# MRPL22, Large ribosomal subunit protein uL22m in Bos taurus [Q3SZX5]

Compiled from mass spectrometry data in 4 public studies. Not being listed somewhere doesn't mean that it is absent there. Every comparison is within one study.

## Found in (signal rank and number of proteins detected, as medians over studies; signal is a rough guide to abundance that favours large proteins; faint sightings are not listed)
• myoblasts | #1400 of 4800 (1 study)
• kidney | #2300 of 5200 (1 study)
• granulosa cells | #2200 of 4100 (1 study)

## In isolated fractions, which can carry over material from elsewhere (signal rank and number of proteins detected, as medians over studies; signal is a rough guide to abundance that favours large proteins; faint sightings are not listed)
• heart, mitochondria | #910 of 3500 (1 study)